== Probable cytochrome c1 (PA4429) in Pseudomonas aeruginosa [Q9HVY6] ==

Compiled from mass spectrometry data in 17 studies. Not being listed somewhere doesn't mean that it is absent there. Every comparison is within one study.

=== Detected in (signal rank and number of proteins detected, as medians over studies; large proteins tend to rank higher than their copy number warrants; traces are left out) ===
cultured cells (Pseudomonas aeruginosa with Pseudomonas phage phiKZ) [no. 150 of 3000 (2 studies, 66 to 230)]
intracellular in epithelial cells (Pseudomonas aeruginosa with Homo sapiens) [no. 200 of 4200 (1 study)]
cultured cells [no. 200 of 2800 (11 studies, middle half 140 to 360)]
cultured cells (Pseudomonas aeruginosa with Pseudomonas phage WCHPA-P1) [no. 290 of 3400 (1 study)]

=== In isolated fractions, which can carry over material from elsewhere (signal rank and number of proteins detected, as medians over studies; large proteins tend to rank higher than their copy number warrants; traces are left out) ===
cultured cells, extracellular vesicles [no. 150 of 1500 (2 studies, 120 to 170)]
cultured cells, soluble fraction [no. 270 of 2200 (1 study)]

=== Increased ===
Pseudomonas aeruginosa clinical isolate LESB58 grown in cation-adjusted Mueller-Hinton broth | carbenicillin (4 h) vs untreated 4 h control | 2.1x (n=4)

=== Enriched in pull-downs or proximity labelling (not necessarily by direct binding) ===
probe-labelled, biotin-enriched proteins from Pseudomonas aeruginosa PAO1 cells | heme probe IW02 vs DMSO | 5.5x (n=4)